Homo sapiens Schwannomin-interacting protein 1 (SCHIP1)

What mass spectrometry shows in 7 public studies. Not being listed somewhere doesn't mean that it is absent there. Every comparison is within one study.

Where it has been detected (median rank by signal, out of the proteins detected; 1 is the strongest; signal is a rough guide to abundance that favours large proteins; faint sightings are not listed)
- LM2 cells — rank 4200 of 7100 (1 study)
- kidney tubular epithelial cells — rank 6400 of 9200 (1 study)

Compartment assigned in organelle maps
- cytosol — HEK293 cells

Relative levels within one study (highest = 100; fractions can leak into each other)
- autonomic ganglia cancer cell lines 100, pleura cancer cell lines 80, kidney cancer cell lines 64, urinary tract cancer cells 50, down to bone cancer cell lines 9
- HCC1937 cells 100, MDA-MB-231 cells 55, BT-549 cells 52, SUM185PE cells 51, down to HCC2157 cells 24
- NALM-16 cells 100, Kasumi-2 cells 86, 380 cells 75, COG-LL-394h cells 75, down to 697 cells 9

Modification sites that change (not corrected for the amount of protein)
- K483 acetylation (P0DPB3): human HAP1 cells; MS-275 (3 µM, 24 h) vs untreated: 1.5-fold higher (n=3)